**Sus scrofa PNPT1 – polyribonucleotide nucleotidyltransferase [A0A287AMV5]**

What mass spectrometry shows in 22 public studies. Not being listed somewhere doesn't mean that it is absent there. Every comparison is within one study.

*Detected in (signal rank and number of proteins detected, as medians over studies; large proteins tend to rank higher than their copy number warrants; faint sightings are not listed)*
* anterior pituitary cells  rank 140 of 6400 (1 study)
* granulosa cells  rank 430 of 3100 (1 study)
* pancreatic ductal organoids  rank 1600 of 8300 (1 study)
* jejunum (Sus scrofa domesticus with Porcine epidemic diarrhea virus)  rank 670 of 1300 (1 study)
* jejunum  rank 740 of 1300 (1 study)
* left ventricle  rank 1500 of 5000 (1 study)
* cerebral cortex  rank 1500 of 4600 (1 study)
* heart left ventricle  rank 1300 of 3500 (1 study)
* right ventricle  rank 1600 of 5000 (1 study)
* caudate nucleus  rank 1600 of 5100 (1 study)
* IPEC-J2 cells (Sus scrofa with Salmonella enterica)  rank 1000 of 2100 (1 study)
* liver  rank 1700 of 5600 (1 study)
* heart  rank 1100 of 2400 (1 study)
* left atrium  rank 1600 of 5200 (1 study)
* heart  rank 860 of 1400 (1 study)
* IPEC-J2 cells  rank 1100 of 2000 (1 study)
* kidney  rank 1500 of 3300 (1 study)
* oocytes  rank 1100 of 1700 (1 study)
* pancreas  rank 2200 of 6500 (2 studies, 2200 to 2300)
* right atrium  rank 2000 of 5200 (1 study)
* jejunum  rank 1900 of 3500 (1 study)
* pituitary gland  rank 2700 of 6400 (1 study)
* peripheral blood mononuclear cells  rank 1800 of 2800 (1 study)
* ileum  rank 2000 of 3300 (1 study)
* lung  rank 2800 of 6100 (1 study)
* cecum  rank 2300 of 3500 (1 study)
* duodenum  rank 2300 of 3500 (1 study)
* endometrium  rank 2700 of 5100 (1 study)
* lung  rank 3100 of 4600 (1 study)
* longissimus dorsi muscle  rank 3300 of 5100 (1 study)

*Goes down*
* 6 months vs 0 months old, small-body Lijiang pigs, in longissimus dorsi muscle of small-body Lijiang pigs: 1.8x (n=3)